Subcellular localization map of proteins in human MRC-5 fibroblasts 24 hours after cytomegalovirus infection (1 to 191 of 1529)

Human fetal lung fibroblasts of the MRC-5 line were infected with human cytomegalovirus and harvested one day later, during the early phase of infection. Organelles were separated by differential centrifugation, and each protein was assigned to the compartment whose marker proteins shared its distribution across the fractions.

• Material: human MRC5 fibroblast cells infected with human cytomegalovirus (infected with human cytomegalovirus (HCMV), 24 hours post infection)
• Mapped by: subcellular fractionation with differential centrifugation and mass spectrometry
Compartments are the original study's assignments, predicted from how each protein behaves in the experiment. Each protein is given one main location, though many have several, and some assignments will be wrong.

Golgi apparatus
symbol	accession	protein	note
ACTR1A	P61163	Alpha-centractin	UniProt gives cytoplasm and cytoskeleton
B3GALT6	Q96L58	Beta-1,3-galactosyltransferase 6	
BPNT2	Q9NX62	Golgi-resident adenosine 3',5'-bisphosphate 3'-phosphatase	
CANT1	Q8WVQ1	Soluble calcium-activated nucleotidase 1	
CHPF2	Q9P2E5	Chondroitin sulfate glucuronyltransferase	
CHST14	Q8NCH0	Carbohydrate sulfotransferase 14	
COL4A1	P02462	Collagen alpha-1(IV) chain	UniProt gives secreted and extracellular space
DIPK2A	Q8NDZ4	Divergent protein kinase domain 2A	
DNAJB1	P25685	DnaJ homolog subfamily B member 1	UniProt gives cytoplasm and nucleus
FAM3C	Q92520	Protein FAM3C	UniProt gives secreted and cytoplasmic vesicle
GALNT1	Q10472	Polypeptide N-acetylgalactosaminyltransferase 1	
GALNT2	Q10471	Polypeptide N-acetylgalactosaminyltransferase 2	
GALNT5	Q7Z7M9	Polypeptide N-acetylgalactosaminyltransferase 5	
GALNT7	Q86SF2	N-acetylgalactosaminyltransferase 7	
GLCE	O94923	D-glucuronyl C5-epimerase	
GLT8D1	Q68CQ7	Glycosyltransferase 8 domain-containing protein 1	
GLT8D2	Q9H1C3	Glycosyltransferase 8 domain-containing protein 2	
GOLGB1	Q14789	Golgin subfamily B member 1	
GOLIM4	O00461	Golgi integral membrane protein 4	
GOLM2	Q6P4E1	Protein GOLM2	
KDELR1	P24390	ER lumen protein-retaining receptor 1	
KIAA2013	Q8IYS2	Uncharacterized protein KIAA2013	
MAN1A1	P33908	Mannosyl-oligosaccharide 1,2-alpha-mannosidase IA	
MAN1A2	O60476	Mannosyl-oligosaccharide 1,2-alpha-mannosidase IB	
MAN1B1	Q9UKM7	Endoplasmic reticulum mannosyl-oligosaccharide 1,2-alpha-mannosidase	UniProt gives endoplasmic reticulum
MAN2A1	Q16706	Alpha-mannosidase 2	
MGAT1	P26572	Alpha-1,3-mannosyl-glycoprotein 2-beta-N-acetylglucosaminyltransferase	
PPT1	P50897	Palmitoyl-protein thioesterase 1	
RHPN2	Q8IUC4	Rhophilin-2	UniProt gives cytoplasm and perinuclear region
RPL22	P35268	Large ribosomal subunit protein eL22	UniProt gives cytoplasm
RPLP0	P05388	Large ribosomal subunit protein uL10	UniProt gives nucleus and cytoplasm
SLC35B2	Q8TB61	Adenosine 3'-phospho 5'-phosphosulfate transporter 1	
SMIM7	Q9BQ49	Small integral membrane protein 7	
SSR1	P43307	Translocon-associated protein subunit alpha	UniProt gives endoplasmic reticulum
TGFBI	Q15582	Transforming growth factor-beta-induced protein ig-h3	UniProt gives secreted and extracellular space
TGOLN2	O43493	Trans-Golgi network integral membrane protein 2	
TM9SF1	O15321	Transmembrane 9 superfamily member 1	UniProt gives lysosome and cytoplasmic vesicle
TM9SF3	Q9HD45	Transmembrane 9 superfamily member 3	
TM9SF4	Q92544	Transmembrane 9 superfamily member 4	
TRIP11	Q15643	Thyroid receptor-interacting protein 11	
UXS1	Q8NBZ7	UDP-glucuronic acid decarboxylase 1	
YIPF3	Q9GZM5	Protein YIPF3	
YIPF4	Q9BSR8	Protein YIPF4	
ZC3HAV1	Q7Z2W4	Zinc finger CCCH-type antiviral protein 1	UniProt gives cytoplasm and nucleus

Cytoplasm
symbol	accession	protein name	note
ACTG1	P63261	Actin, cytoplasmic 2	
ACTN1	P12814	Alpha-actinin-1	
ACTN4	O43707	Alpha-actinin-4	
ADAM9	Q13443	Disintegrin and metalloproteinase domain-containing protein 9	UniProt gives cell membrane and secreted
AHCY	P23526	Adenosylhomocysteinase	
ANKFY1	Q9P2R3	Rabankyrin-5	
ANXA1	P04083	Annexin A1	
ANXA2	P07355	Annexin A2	UniProt gives secreted and extracellular space
ANXA4	P09525	Annexin A4	UniProt gives zymogen granule membrane
ANXA5	P08758	Annexin A5	
ANXA6	P08133	Annexin A6	
APOB	P04114	Apolipoprotein B-100	
ARF1	P84077	ADP-ribosylation factor 1	UniProt gives Golgi and synapse
ARHGDIA	P52565	Rho GDP-dissociation inhibitor 1	
ARPC1A	Q92747	Actin-related protein 2/3 complex subunit 1A	
ARPC4	P59998	Actin-related protein 2/3 complex subunit 4	
ARPC5L	Q9BPX5	Actin-related protein 2/3 complex subunit 5-like protein	
ATG9A	Q7Z3C6	Autophagy-related protein 9A	
CAB39	Q9Y376	Calcium-binding protein 39	
CAP1	Q01518	Adenylyl cyclase-associated protein 1	UniProt gives cell membrane
CAPNS1	P04632	Calpain small subunit 1	
CAPZA2	P47755	F-actin-capping protein subunit alpha-2	
CCT2	P78371	T-complex protein 1 subunit beta	
CCT3	P49368	T-complex protein 1 subunit gamma	
CCT4	P50991	T-complex protein 1 subunit delta	
CCT5	P48643	T-complex protein 1 subunit epsilon	
CCT6A	P40227	T-complex protein 1 subunit zeta	
CCT7	Q99832	T-complex protein 1 subunit eta	
CCT8	P50990	T-complex protein 1 subunit theta	
CDC37	Q16543	Hsp90 co-chaperone Cdc37	
CDH13	P55290	Cadherin-13	
CFL1	P23528	Cofilin-1	
CFL2	Q9Y281	Cofilin-2	
CHMP1A	Q9HD42	Charged multivesicular body protein 1a	
CKB	P12277	Creatine kinase B-type	
CLIC1	O00299	Chloride intracellular channel protein 1	
CLIC4	Q9Y696	Chloride intracellular channel protein 4	
COPE	O14579	Coatomer subunit epsilon	
COTL1	Q14019	Coactosin-like protein	
CPNE1	Q99829	Copine-1	
CPNE3	O75131	Copine-3	
CRIP2	P52943	Cysteine-rich protein 2	
CRK	P46108	Adapter molecule crk	
CSTB	P04080	Cystatin-B	
DCTN1	Q14203	Dynactin subunit 1	
DDAH1	O94760	N(G),N(G)-dimethylarginine dimethylaminohydrolase 1	
DNAJC13	O75165	DnaJ homolog subfamily C member 13	UniProt gives early endosome and early endosome membrane
DPYSL2	Q16555	Dihydropyrimidinase-related protein 2	
DSTN	P60981	Destrin	
DYNLRB1	Q9NP97	Dynein light chain roadblock-type 1	
ECE1	P42892	Endothelin-converting enzyme 1	UniProt gives cell membrane
EEA1	Q15075	Early endosome antigen 1	
EEF1B2	P24534	Elongation factor 1-beta	
EEF1G	P26641	Elongation factor 1-gamma	
EEF2	P13639	Elongation factor 2	
EFHD2	Q96C19	EF-hand domain-containing protein D2	UniProt gives membrane raft
EHD1	Q9H4M9	EH domain-containing protein 1	UniProt gives recycling endosome membrane and early endosome membrane
EHD2	Q9NZN4	EH domain-containing protein 2	
EHD4	Q9H223	EH domain-containing protein 4	UniProt gives early endosome membrane and recycling endosome membrane
ENDOD1	O94919	Endonuclease domain-containing 1 protein	UniProt gives secreted
ENO1	P06733	Alpha-enolase	
ESD	P10768	S-formylglutathione hydrolase	
EZR	P15311	Ezrin	
FAM114A1	Q8IWE2	Protein NOXP20	
FKBP1A	P62942	Peptidyl-prolyl cis-trans isomerase FKBP1A	
FLNC	Q14315	Filamin-C	
FSCN1	Q16658	Fascin	
FYCO1	Q9BQS8	FYVE and coiled-coil domain-containing protein 1	
GAPDH	P04406	Glyceraldehyde-3-phosphate dehydrogenase	
GBE1	Q04446	1,4-alpha-glucan-branching enzyme	
GDI2	P50395	Rab GDP dissociation inhibitor beta	
GMFB	P60983	Glia maturation factor beta	
GPI	P06744	Glucose-6-phosphate isomerase	
GSN	P06396	Gelsolin	
GSTO1	P78417	Glutathione S-transferase omega-1	
GSTP1	P09211	Glutathione S-transferase P	
HGS	O14964	Hepatocyte growth factor-regulated tyrosine kinase substrate	
HINT1	P49773	Adenosine 5'-monophosphoramidase HINT1	
HMGA1	P17096	High mobility group protein HMG-I/HMG-Y	UniProt gives nucleus and chromosome
HSP90AA1	P07900	Heat shock protein HSP 90-alpha	
HSP90AB1	P08238	Heat shock protein HSP 90-beta	
HSPA4	P34932	Heat shock 70 kDa protein 4	
IDH1	O75874	Isocitrate dehydrogenase [NADP] cytoplasmic	
JAGN1	Q8N5M9	Protein jagunal homolog 1	UniProt gives endoplasmic reticulum
KPNA4	O00629	Importin subunit alpha-3	
KPNB1	Q14974	Importin subunit beta-1	
LASP1	Q14847	LIM and SH3 domain protein 1	
LDHA	P00338	L-lactate dehydrogenase A chain	
LMO7	Q8WWI1	LIM domain only protein 7	
LNPK	Q9C0E8	Endoplasmic reticulum junction formation protein lunapark	UniProt gives endoplasmic reticulum
LRP1	Q07954	Prolow-density lipoprotein receptor-related protein 1	
MAP4	P27816	Microtubule-associated protein 4	
MAPK1	P28482	Mitogen-activated protein kinase 1	
MRC2	Q9UBG0	C-type mannose receptor 2	UniProt gives membrane
MSN	P26038	Moesin	
MT1X	P80297	Metallothionein-1X	
MX1	P20591	Interferon-induced GTP-binding protein Mx1	
NAALADL2	Q58DX5	Inactive N-acetylated-alpha-linked acidic dipeptidase-like protein 2	UniProt gives membrane
NAGK	Q9UJ70	N-acetyl-D-glucosamine kinase	
NAP1L1	P55209	Nucleosome assembly protein 1-like 1	
NAPA	P54920	Alpha-soluble NSF attachment protein	UniProt gives cell membrane
NAPG	Q99747	Gamma-soluble NSF attachment protein	UniProt gives membrane and Golgi
NCKAP1	Q9Y2A7	Nck-associated protein 1	UniProt gives cell membrane and cell projection
NHERF1	O14745	Na(+)/H(+) exchange regulatory cofactor NHE-RF1	
NME1	P15531	Nucleoside diphosphate kinase A	
NRBP1	Q9UHY1	Nuclear receptor-binding protein	
NSF	P46459	Vesicle-fusing ATPase	
NUDC	Q9Y266	Nuclear migration protein nudC	
PARP14	Q460N5	Protein mono-ADP-ribosyltransferase PARP14	
PCLO	Q9Y6V0	Protein piccolo	UniProt gives presynaptic active zone
PDLIM1	O00151	PDZ and LIM domain protein 1	
PEBP1	P30086	Phosphatidylethanolamine-binding protein 1	
PFN1	P07737	Profilin-1	
PGAM1	P18669	Phosphoglycerate mutase 1	
PGD	P52209	6-phosphogluconate dehydrogenase, decarboxylating	
PGK1	P00558	Phosphoglycerate kinase 1	
PHPT1	Q9NRX4	14 kDa phosphohistidine phosphatase	
PKM	P14618	Pyruvate kinase PKM	
PLAU	P00749	Urokinase-type plasminogen activator	UniProt gives secreted
PLEKHO2	Q8TD55	Pleckstrin homology domain-containing family O member 2	
PLIN3	O60664	Perilipin-3	
PLS3	P13797	Plastin-3	
PPIA	P62937	Peptidyl-prolyl cis-trans isomerase A	
PPP2R1A	P30153	Serine/threonine-protein phosphatase 2A 65 kDa regulatory subunit A alpha isoform	
PPP3CB	P16298	Serine/threonine-protein phosphatase 2B catalytic subunit beta isoform	
PRDX1	Q06830	Peroxiredoxin-1	
PRDX2	P32119	Peroxiredoxin-2	
PRDX6	P30041	Peroxiredoxin-6	
PRKAR1A	P10644	cAMP-dependent protein kinase type I-alpha regulatory subunit	UniProt gives cell membrane
PRKAR2A	P13861	cAMP-dependent protein kinase type II-alpha regulatory subunit	
PSMA1	P25786	Proteasome subunit alpha type-1	
PSMA2	P25787	Proteasome subunit alpha type-2	
PSMA3	P25788	Proteasome subunit alpha type-3	
PSMA4	P25789	Proteasome subunit alpha type-4	
PSMA5	P28066	Proteasome subunit alpha type-5	
PSMA6	P60900	Proteasome subunit alpha type-6	
PSMA7	O14818	Proteasome subunit alpha type-7	
PSMB2	P49721	Proteasome subunit beta type-2	
PSME2	Q9UL46	Proteasome activator complex subunit 2	
PTGR1	Q14914	Prostaglandin reductase 1	
PTMS	P20962	Parathymosin	
PXN	P49023	Paxillin	
PYGB	P11216	Glycogen phosphorylase, brain form	
RAB10	P61026	Ras-related protein Rab-10	
RAB11B	Q15907	Ras-related protein Rab-11B	
RAB13	P51153	Ras-related protein Rab-13	
RAB14	P61106	Ras-related protein Rab-14	

Peroxisomal enzymes of ether-lipid synthesis and fatty acid oxidation (AGPS, FAR1, HACL1, DECR2) cluster with the membrane proteins ABCD1 and PEX16. Golgi glycan-processing enzymes such as GALNT1 and MAN2A1 form their own class. The interferon-induced proteins IFIT3 and STAT2 are among those placed, consistent with an antiviral response early in infection.